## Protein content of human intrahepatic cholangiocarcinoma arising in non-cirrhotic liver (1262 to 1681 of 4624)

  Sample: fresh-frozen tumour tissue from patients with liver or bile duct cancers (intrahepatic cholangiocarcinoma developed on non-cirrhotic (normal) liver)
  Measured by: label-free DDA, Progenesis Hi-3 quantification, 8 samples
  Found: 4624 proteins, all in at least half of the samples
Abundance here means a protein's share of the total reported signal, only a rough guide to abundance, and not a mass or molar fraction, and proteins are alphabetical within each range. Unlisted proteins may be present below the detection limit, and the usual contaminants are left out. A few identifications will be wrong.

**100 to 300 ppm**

| gene name | name |
| --- | --- |
| ABCC3 | ATP-binding cassette sub-family C member 3 |
| ALDH18A1 | Delta-1-pyrroline-5-carboxylate synthase |
| ALG2 | Alpha-1,3/1,6-mannosyltransferase ALG2 |
| ARL8B | ADP-ribosylation factor-like protein 8B |
| ARPC3 | Actin-related protein 2/3 complex subunit 3 |
| ARPC5 | Actin-related protein 2/3 complex subunit 5 |
| CD276 | CD276 antigen |
| CDC5L | Cell division cycle 5-like protein |
| CFB | Complement factor B |
| COLGALT1 | Procollagen galactosyltransferase 1 |
| CTSZ | Cathepsin Z |
| EIF3M | Eukaryotic translation initiation factor 3 subunit M |
| ELOVL1 | Very long chain fatty acid elongase 1 |
| EPPK1 | Epiplakin |
| F13A1 | Coagulation factor XIII A chain |
| F2 | Prothrombin |
| FKBP11 | Peptidyl-prolyl cis-trans isomerase FKBP11 |
| GHITM | Growth hormone-inducible transmembrane protein |
| GOSR1 | Golgi SNAP receptor complex member 1 |
| GOT1 | Aspartate aminotransferase, cytoplasmic |
| IGKV3-20 | Immunoglobulin kappa variable 3-20 |
| LAMTOR4 | Ragulator complex protein LAMTOR4 |
| MAPRE1 | Microtubule-associated protein RP/EB family member 1 |
| MARCKS | Myristoylated alanine-rich C-kinase substrate |
| MTHFD1 | C-1-tetrahydrofolate synthase, cytoplasmic |
| NCALD | Neurocalcin-delta |
| NOP2 | 28S rRNA (cytosine(4447)-C(5))-methyltransferase |
| NUP155 | Nuclear pore complex protein Nup155 |
| OLFM4 | Olfactomedin-4 |
| OPA1 | Dynamin-like GTPase OPA1, mitochondrial |
| OSBPL8 | Oxysterol-binding protein-related protein 8 |
| PLBD1 | Phospholipase B-like 1 |
| PSMA6 | Proteasome subunit alpha type-6 |
| PSMD12 | 26S proteasome non-ATPase regulatory subunit 12 |
| RAB32 | Ras-related protein Rab-32 |
| RALB | Ras-related protein Ral-B |
| RETREG3 | Reticulophagy regulator 3 |
| RSL1D1 | Ribosomal L1 domain-containing protein 1 |
| SCAMP4 | Secretory carrier-associated membrane protein 4 |
| SCRIB | Protein scribble homolog |
| SERPING1 | Plasma protease C1 inhibitor |
| SORBS1 | Sorbin and SH3 domain-containing protein 1 |
| SPCS1 | Signal peptidase complex subunit 1 |
| SUMF2 | Inactive C-alpha-formylglycine-generating enzyme 2 |
| TNS1 | Tensin-1 |
| TOM1 | Target of Myb1 membrane trafficking protein |
| TPM1 | Tropomyosin alpha-1 chain |
| UTRN | Utrophin |
| VASP | Vasodilator-stimulated phosphoprotein |

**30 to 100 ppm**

| gene name | description |
| --- | --- |
| AARS1 | Alanine--tRNA ligase, cytoplasmic |
| ABCB10 | ATP-binding cassette sub-family B member 10, mitochondrial |
| ABCE1 | ATP-binding cassette sub-family E member 1 |
| ABHD12 | Lysophosphatidylserine lipase ABHD12 |
| ABHD16A | Phosphatidylserine lipase ABHD16A |
| ACADSB | Short/branched chain specific acyl-CoA dehydrogenase, mitochondrial |
| ACLY | ATP-citrate synthase |
| ACOT1 | Acyl-coenzyme A thioesterase 1 |
| ACOT13 | Acyl-coenzyme A thioesterase 13 |
| ACOT9 | Acyl-coenzyme A thioesterase 9, mitochondrial |
| ACP2 | Lysosomal acid phosphatase |
| ACSL3 | Fatty acid CoA ligase Acsl3 |
| ADAM10 | Disintegrin and metalloproteinase domain-containing protein 10 |
| ADAR | Double-stranded RNA-specific adenosine deaminase |
| AGPAT1 | 1-acyl-sn-glycerol-3-phosphate acyltransferase alpha |
| AHCY | Adenosylhomocysteinase |
| AIG1 | Androgen-induced gene 1 protein |
| AIMP2 | Aminoacyl tRNA synthase complex-interacting multifunctional protein 2 |
| AKR1B1 | Aldo-keto reductase family 1 member B1 |
| AKR1B10 | Aldo-keto reductase family 1 member B10 |
| ALDOB | Fructose-bisphosphate aldolase B |
| ALYREF | THO complex subunit 4 |
| AMBP | Protein AMBP |
| ANO6 | Anoctamin-6 |
| ANXA9 | Annexin A9 |
| AP1M1 | AP-1 complex subunit mu-1 |
| APOC2 | Apolipoprotein C-II |
| APOOL | MICOS complex subunit MIC27 |
| ARF6 | ADP-ribosylation factor 6 |
| ARG1 | Arginase-1 |
| ARL1 | ADP-ribosylation factor-like protein 1 |
| ARPC1B | Actin-related protein 2/3 complex subunit 1B |
| ARPC5L | Actin-related protein 2/3 complex subunit 5-like protein |
| ATAD1 | Outer mitochondrial transmembrane helix translocase |
| ATIC | Bifunctional purine biosynthesis protein ATIC |
| ATP6V0C | V-type proton ATPase 16 kDa proteolipid subunit c |
| ATP6V1H | V-type proton ATPase subunit H |
| AUP1 | Lipid droplet-regulating VLDL assembly factor AUP1 |
| B4GAT1 | Beta-1,4-glucuronyltransferase 1 |
| BAAT | Bile acid-CoA:amino acid N-acyltransferase |
| BAG6 | Large proline-rich protein BAG6 |
| BAK1 | Bcl-2 homologous antagonist/killer |
| BCKDHA | 2-oxoisovalerate dehydrogenase subunit alpha, mitochondrial |
| BCKDHB | 2-oxoisovalerate dehydrogenase subunit beta, mitochondrial |
| BCL2L1 | Bcl-2-like protein 1 |
| BCS1L | Mitochondrial chaperone BCS1 |
| BLVRB | Flavin reductase (NADPH) |
| BPNT2 | Golgi-resident adenosine 3',5'-bisphosphate 3'-phosphatase |
| BROX | BRO1 domain-containing protein BROX |
| C4B | Complement C4-B |
| C8A | Complement component C8 alpha chain |
| C8B | Complement component C8 beta chain |
| CAMK2D | Calcium/calmodulin-dependent protein kinase type II subunit delta |
| CAMK2G | Calcium/calmodulin-dependent protein kinase type II subunit gamma |
| CAPN5 | Calpain-5 |
| CCAR2 | Cell cycle and apoptosis regulator protein 2 |
| CD163 | Scavenger receptor cysteine-rich type 1 protein M130 |
| CD9 | CD9 antigen |
| CDC37 | Hsp90 co-chaperone Cdc37 |
| CDH2 | Cadherin-2 |
| CES2 | Cocaine esterase |
| CETN2 | Centrin-2 |
| CHD4 | Chromodomain-helicase-DNA-binding protein 4 |
| CHDH | Choline dehydrogenase, mitochondrial |
| CLDN1 | Claudin-1 |
| CLIP1 | CAP-Gly domain-containing linker protein 1 |
| CNN3 | Calponin-3 |
| CNP | 2',3'-cyclic-nucleotide 3'-phosphodiesterase |
| CNPY2 | Protein canopy homolog 2 |
| COL4A1 | Collagen alpha-1(IV) chain |
| COPS9 | COP9 signalosome complex subunit 9 |
| CORO1A | Coronin-1A |
| CPNE1 | Copine-1 |
| CPNE2 | Copine-2 |
| CPVL | Probable serine carboxypeptidase CPVL |
| CRIP2 | Cysteine-rich protein 2 |
| CSE1L | Exportin-2 |
| CSTB | Cystatin-B |
| CTSH | Pro-cathepsin H |
| CTSL | Procathepsin L |
| CYBA | Cytochrome b-245 light chain |
| CYP20A1 | Cytochrome P450 20A1 |
| CYP27A1 | Sterol 26-hydroxylase, mitochondrial |
| CYP2E1 | Cytochrome P450 2E1 |
| CYP3A4 | Cytochrome P450 3A4 |
| DAP3 | Small ribosomal subunit protein mS29 |
| DAZAP1 | DAZ-associated protein 1 |
| DCTN1 | Dynactin subunit 1 |
| DDX21 | Nucleolar RNA helicase 2 |
| DEFA1 | Neutrophil defensin 1 |
| DEGS1 | Sphingolipid delta(4)-desaturase DES1 |
| DHCR7 | 7-dehydrocholesterol reductase |
| DHODH | Dihydroorotate dehydrogenase (quinone), mitochondrial |
| DIABLO | Diablo IAP-binding mitochondrial protein |
| DKC1 | H/ACA ribonucleoprotein complex subunit DKC1 |
| DNAJB1 | DnaJ homolog subfamily B member 1 |
| DNM2 | Dynamin-2 |
| DNPEP | Aspartyl aminopeptidase |
| DPY30 | Protein dpy-30 homolog |
| DPYSL3 | Dihydropyrimidinase-related protein 3 |
| EEF1E1 | Eukaryotic translation elongation factor 1 epsilon-1 |
| EHD2 | EH domain-containing protein 2 |
| EHD4 | EH domain-containing protein 4 |
| EIF2AK2 | Interferon-induced, double-stranded RNA-activated protein kinase |
| EIF2S1 | Eukaryotic translation initiation factor 2 subunit 1 |
| EIF2S2 | Eukaryotic translation initiation factor 2 subunit 2 |
| EIF3C | Eukaryotic translation initiation factor 3 subunit C |
| EIF3D | Eukaryotic translation initiation factor 3 subunit D |
| EIF3H | Eukaryotic translation initiation factor 3 subunit H |
| EIF3I | Eukaryotic translation initiation factor 3 subunit I |
| EIF3K | Eukaryotic translation initiation factor 3 subunit K |
| EIF4G1 | Eukaryotic translation initiation factor 4 gamma 1 |
| ELAVL1 | ELAV-like protein 1 |
| EMC4 | ER membrane protein complex subunit 4 |
| EML4 | Echinoderm microtubule-associated protein-like 4 |
| ENPP1 | Ectonucleotide pyrophosphatase/phosphodiesterase family member 1 |
| ENTPD5 | Nucleoside diphosphate phosphatase ENTPD5 |
| EPN2 | Epsin-2 |
| EPS8L2 | Epidermal growth factor receptor kinase substrate 8-like protein 2 |
| ERAP1 | Endoplasmic reticulum aminopeptidase 1 |
| ERGIC2 | Endoplasmic reticulum-Golgi intermediate compartment protein 2 |
| ERLEC1 | Endoplasmic reticulum lectin 1 |
| ESRP1 | Epithelial splicing regulatory protein 1 |
| FAM120A | Constitutive coactivator of PPAR-gamma-like protein 1 |
| FAM210A | Protein FAM210A |
| FARSB | Phenylalanine--tRNA ligase beta subunit |
| FCAR | Immunoglobulin alpha Fc receptor |
| FCGR3A | Low affinity immunoglobulin gamma Fc region receptor III-A |
| FCN1 | Ficolin-1 |
| FKBP3 | Peptidyl-prolyl cis-trans isomerase FKBP3 |
| FKBP4 | Peptidyl-prolyl cis-trans isomerase FKBP4 |
| FLNC | Filamin-C |
| FMO5 | Flavin-containing monooxygenase 5 |
| FNDC3B | Fibronectin type III domain-containing protein 3B |
| FSCN1 | Fascin |
| FUT3 | 3-galactosyl-N-acetylglucosaminide 4-alpha-L-fucosyltransferase FUT3 |
| FXR1 | RNA-binding protein FXR1 |
| GADD45GIP1 | Large ribosomal subunit protein mL64 |
| GARS1 | Glycine--tRNA ligase |
| GCDH | Glutaryl-CoA dehydrogenase, mitochondrial |
| GLO1 | Lactoylglutathione lyase |
| GLS | Glutaminase kidney isoform, mitochondrial |
| GNS | N-acetylglucosamine-6-sulfatase |
| GOLIM4 | Golgi integral membrane protein 4 |
| GOLT1B | Vesicle transport protein GOT1B |
| GPAA1 | GPI-anchor transamidase component GPAA1 |
| GPC4 | Glypican-4 |
| GPRC5A | Retinoic acid-induced protein 3 |
| GRB2 | Growth factor receptor-bound protein 2 |
| GSR | Glutathione reductase, mitochondrial |
| GSTA1 | Glutathione S-transferase A1 |
| GSTO1 | Glutathione S-transferase omega-1 |
| H2AZ1 | Histone H2A.Z |
| HDGFL3 | Hepatoma-derived growth factor-related protein 3 |
| HEXA | Beta-hexosaminidase subunit alpha |
| HIBADH | 3-hydroxyisobutyrate dehydrogenase, mitochondrial |
| HIGD1A | HIG1 domain family member 1A, mitochondrial |
| HLA-DPA1 | HLA class II histocompatibility antigen, DP alpha 1 chain |
| HMGCL | Hydroxymethylglutaryl-CoA lyase, mitochondrial |
| HSD17B6 | 17-beta-hydroxysteroid dehydrogenase type 6 |
| HSPA4 | Heat shock 70 kDa protein 4 |
| HTRA1 | Serine protease HTRA1 |
| IARS1 | Isoleucine--tRNA ligase, cytoplasmic |
| ICAM3 | Intercellular adhesion molecule 3 |
| IGF2R | Cation-independent mannose-6-phosphate receptor |
| IGFBP7 | Insulin-like growth factor-binding protein 7 |
| ILK | Scaffold protein ILK |
| INF2 | Inverted formin-2 |
| IQGAP2 | Ras GTPase-activating-like protein IQGAP2 |
| ISOC2 | Isochorismatase domain-containing protein 2 |
| ITIH4 | Inter-alpha-trypsin inhibitor heavy chain H4 |
| KCTD12 | BTB/POZ domain-containing protein KCTD12 |
| KGD4 | Alpha-ketoglutarate dehydrogenase component 4 |
| KIF5B | Kinesin-1 heavy chain |
| KRTCAP2 | Dolichyl-diphosphooligosaccharide--protein glycosyltransferase subunit KCP2 |
| LAMP1 | Lysosome-associated membrane glycoprotein 1 |
| LAMTOR2 | Ragulator complex protein LAMTOR2 |
| LAMTOR3 | Ragulator complex protein LAMTOR3 |
| LARS1 | Leucine--tRNA ligase, cytoplasmic |
| LBP | Lipopolysaccharide-binding protein |
| LDHB | L-lactate dehydrogenase B chain |
| LEMD3 | Inner nuclear membrane protein Man1 |
| LNPK | Endoplasmic reticulum junction formation protein lunapark |
| LPP | Lipoma-preferred partner |
| LSM8 | U6 snRNA-associated Sm-like protein LSm8 |
| LYN | Tyrosine-protein kinase Lyn |
| MAGOH | Protein mago nashi homolog |
| MAGT1 | Dolichyl-diphosphooligosaccharide--protein glycosyltransferase subunit MAGT1 |
| MAN1A2 | Mannosyl-oligosaccharide 1,2-alpha-mannosidase IB |
| MAP1S | Microtubule-associated protein 1S |
| MAPK1 | Mitogen-activated protein kinase 1 |
| MAPK3 | Mitogen-activated protein kinase 3 |
| MAVS | Mitochondrial antiviral-signaling protein |
| ME2 | NAD-dependent malic enzyme, mitochondrial |
| MGAT1 | Alpha-1,3-mannosyl-glycoprotein 2-beta-N-acetylglucosaminyltransferase |
| MICU1 | Calcium uptake protein 1, mitochondrial |
| MMP14 | Matrix metalloproteinase-14 |
| MRC1 | Macrophage mannose receptor 1 |
| MRPL13 | Large ribosomal subunit protein uL13m |
| MRPL37 | Large ribosomal subunit protein mL37 |
| MRPL39 | Large ribosomal subunit protein mL39 |
| MRPL4 | Large ribosomal subunit protein uL4m |
| MRPL41 | Large ribosomal subunit protein mL41 |
| MRPL45 | Large ribosomal subunit protein mL45 |
| MRPL46 | Large ribosomal subunit protein mL46 |
| MRPL49 | Large ribosomal subunit protein mL49 |
| MRPL50 | Large ribosomal subunit protein mL50 |
| MRPS18B | Small ribosomal subunit protein mS40 |
| MT-ND1 | NADH-ubiquinone oxidoreductase chain 1 |
| MT-ND5 | NADH-ubiquinone oxidoreductase chain 5 |
| MYCBP | c-Myc-binding protein |
| MYH10 | Myosin-10 |
| MYH11 | Myosin-11 |
| MYO1F | Unconventional myosin-If |
| MYO6 | Unconventional myosin-VI |
| NADK2 | NAD kinase 2, mitochondrial |
| NAPG | Gamma-soluble NSF attachment protein |
| NAXE | NAD(P)H-hydrate epimerase |
| NDUFA7 | NADH dehydrogenase [ubiquinone] 1 alpha subcomplex subunit 7 |
| NHERF1 | Na(+)/H(+) exchange regulatory cofactor NHE-RF1 |
| NIBAN2 | Protein Niban 2 |
| NIPSNAP3A | Protein NipSnap homolog 3A |
| NME3 | Nucleoside diphosphate kinase 3 |
| NMES1 | Normal mucosa of esophagus-specific gene 1 protein |
| NPC1 | NPC intracellular cholesterol transporter 1 |
| NPEPPS | Puromycin-sensitive aminopeptidase |
| NUCB2 | Nucleobindin-2 |
| NUP205 | Nuclear pore complex protein Nup205 |
| NUP62 | Nuclear pore glycoprotein p62 |
| OS9 | Protein OS-9 |
| P4HA2 | Prolyl 4-hydroxylase subunit alpha-2 |
| PALLD | Palladin |
| PAM16 | Mitochondrial import inner membrane translocase subunit TIM16 |
| PBXIP1 | Pre-B-cell leukemia transcription factor-interacting protein 1 |
| PCBD1 | Pterin-4-alpha-carbinolamine dehydratase |
| PCK2 | Phosphoenolpyruvate carboxykinase [GTP], mitochondrial |
| PDCD10 | Programmed cell death protein 10 |
| PDGFRB | Platelet-derived growth factor receptor beta |
| PDLIM5 | PDZ and LIM domain protein 5 |
| PDS5B | Sister chromatid cohesion protein PDS5 homolog B |
| PGD | 6-phosphogluconate dehydrogenase, decarboxylating |
| PGM1 | Phosphoglucomutase-1 |
| PICALM | Phosphatidylinositol-binding clathrin assembly protein |
| PIGU | GPI-anchor transamidase component PIGU |
| PKP3 | Plakophilin-3 |
| PLIN2 | Perilipin-2 |
| PLOD2 | Procollagen-lysine,2-oxoglutarate 5-dioxygenase 2 |
| PPP1CA | Serine/threonine-protein phosphatase PP1-alpha catalytic subunit |
| PRKAR1A | cAMP-dependent protein kinase type I-alpha regulatory subunit |
| PRKCA | Protein kinase C alpha type |
| PSMA3 | Proteasome subunit alpha type-3 |
| PSMA4 | Proteasome subunit alpha type-4 |
| PSMB10 | Proteasome subunit beta type-10 |
| PSMB8 | Proteasome subunit beta type-8 |
| PSMC1 | 26S proteasome regulatory subunit 4 |
| PSMC3 | 26S proteasome regulatory subunit 6A |
| PSMC6 | 26S proteasome regulatory subunit 10B |
| PSMD1 | 26S proteasome non-ATPase regulatory subunit 1 |
| PSMD11 | 26S proteasome non-ATPase regulatory subunit 11 |
| PSMD13 | 26S proteasome non-ATPase regulatory subunit 13 |
| PSMD3 | 26S proteasome non-ATPase regulatory subunit 3 |
| PSMD8 | 26S proteasome non-ATPase regulatory subunit 8 |
| PSPC1 | Paraspeckle component 1 |
| PTGES3 | Prostaglandin E synthase 3 |
| PTGFRN | Prostaglandin F2 receptor negative regulator |
| PUF60 | Poly(U)-binding-splicing factor PUF60 |
| PYGL | Glycogen phosphorylase, liver form |
| QARS1 | Glutamine--tRNA ligase |
| RAB13 | Ras-related protein Rab-13 |
| RAB27A | Ras-related protein Rab-27A |
| RAB27B | Ras-related protein Rab-27B |
| RAB4B | Ras-related protein Rab-4B |
| RAB6A | Ras-related protein Rab-6A |
| RAC1 | Ras-related C3 botulinum toxin substrate 1 |
| RAD21 | Double-strand-break repair protein rad21 homolog |
| RAD23B | UV excision repair protein RAD23 homolog B |
| RANBP2 | E3 SUMO-protein ligase RanBP2 |
| RAP2B | Ras-related protein Rap-2b |
| RBM12 | RNA-binding protein 12 |
| RBM8A | RNA-binding protein 8A |
| RCC1 | Regulator of chromosome condensation |
| RDH14 | Retinol dehydrogenase 14 |
| RDH16 | Retinol dehydrogenase 16 |
| RIDA | 2-iminobutanoate/2-iminopropanoate deaminase |
| RNF213 | E3 ubiquitin-protein ligase RNF213 |
| RP2 | Protein XRP2 |
| RPL17 | Large ribosomal subunit protein uL22 |
| RPL21 | Large ribosomal subunit protein eL21 |
| RPS27L | Ribosomal protein eS27-like |
| RRAS2 | Ras-related protein R-Ras2 |
| RTN3 | Reticulon-3 |
| SAFB | Scaffold attachment factor B1 |
| SAMHD1 | Deoxynucleoside triphosphate triphosphohydrolase SAMHD1 |
| SAP18 | Histone deacetylase complex subunit SAP18 |
| SAR1B | Small COPII coat GTPase SAR1B |
| SDF4 | 45 kDa calcium-binding protein |
| SDHC | Succinate dehydrogenase cytochrome b560 subunit, mitochondrial |
| SEC23A | Protein transport protein Sec23A |
| SEC23IP | SEC23-interacting protein |
| SEC24C | Protein transport protein Sec24C |
| SEC61B | Protein transport protein Sec61 subunit beta |
| SERPINC1 | Antithrombin-III |
| SFXN2 | Sideroflexin-2 |
| SLC17A5 | Sialin |
| SLC1A1 | Excitatory amino acid transporter 3 |
| SLC27A1 | Long-chain fatty acid transport protein 1 |
| SLC27A2 | Long-chain fatty acid transport protein 2 |
| SLC2A2 | Solute carrier family 2, facilitated glucose transporter member 2 |
| SLC37A4 | Glucose-6-phosphate exchanger SLC37A4 |
| SLC39A11 | Zinc transporter ZIP11 |
| SLC39A14 | Metal cation symporter ZIP14 |
| SLC44A2 | Choline transporter-like protein 2 |
| SMU1 | WD40 repeat-containing protein SMU1 |
| SNRNP40 | U5 small nuclear ribonucleoprotein 40 kDa protein |
| SNX18 | Sorting nexin-18 |
| SNX9 | Sorting nexin-9 |
| SPP1 | Osteopontin |
| SPR | Sepiapterin reductase |
| SRP54 | Signal recognition particle subunit SRP54 |
| SRP72 | Signal recognition particle subunit SRP72 |
| SRSF9 | Serine/arginine-rich splicing factor 9 |
| SSB | Lupus La protein |
| ST6GAL1 | Beta-galactoside alpha-2,6-sialyltransferase 1 |
| STAT2 | Signal transducer and activator of transcription 2 |
| STAT3 | Signal transducer and activator of transcription 3 |
| STIM1 | Stromal interaction molecule 1 |
| STIP1 | Stress-induced-phosphoprotein 1 |
| STX8 | Syntaxin-8 |
| STXBP3 | Syntaxin-binding protein 3 |
| SULT1A3 | Sulfotransferase 1A3 |
| SYPL1 | Synaptophysin-like protein 1 |
| TAF15 | TATA-binding protein-associated factor 2N |
| TAP2 | Antigen peptide transporter 2 |
| TARS1 | Threonine--tRNA ligase 1, cytoplasmic |
| TBRG4 | FAST kinase domain-containing protein 4 |
| TBXAS1 | Thromboxane-A synthase |
| TCIRG1 | V-type proton ATPase 116 kDa subunit a 3 |
| TIMM23 | Mitochondrial import inner membrane translocase subunit Tim23 |
| TIMM8A | Mitochondrial import inner membrane translocase subunit Tim8 A |
| TIMMDC1 | Complex I assembly factor TIMMDC1, mitochondrial |
| TJP1 | Tight junction protein 1 |
| TKFC | Triokinase/FMN cyclase |
| TMBIM1 | Protein lifeguard 3 |
| TMEM120A | Transmembrane protein 120A |
| TMEM126A | Transmembrane protein 126A |
| TMEM230 | Transmembrane protein 230 |
| TMEM65 | Transmembrane protein 65 |
| TMEM97 | Sigma intracellular receptor 2 |
| TMOD3 | Tropomodulin-3 |
| TOLLIP | Toll-interacting protein |
| TOMM7 | Mitochondrial import receptor subunit TOM7 homolog |
| TOP1 | DNA topoisomerase 1 |
| TOP2A | DNA topoisomerase 2-alpha |
| TOR1AIP2 | Torsin-1A-interacting protein 2 |
| TPR | Nucleoprotein TPR |
| TPSAB1 | Tryptase alpha/beta-1 |
| TRA2A | Transformer-2 protein homolog alpha |
| TTR | Transthyretin |
| TUBG1 | Tubulin gamma-1 chain |
| UBAP2L | Ubiquitin-associated protein 2-like |
| UBQLN1 | Ubiquilin-1 |
| UFSP2 | Ufm1-specific protease 2 |
| UGT1A1 | UDP-glucuronosyltransferase 1A1 |
| UGT2B17 | UDP-glucuronosyltransferase 2B17 |
| USO1 | General vesicular transport factor p115 |
| VKORC1 | Vitamin K epoxide reductase complex subunit 1 |
| VKORC1L1 | Vitamin K epoxide reductase complex subunit 1-like protein 1 |
| VMA21 | Vacuolar ATPase assembly integral membrane protein VMA21 |
| VNN2 | Pantetheine hydrolase VNN2 |
| WARS1 | Tryptophan--tRNA ligase, cytoplasmic |
| YBX1 | Y-box-binding protein 1 |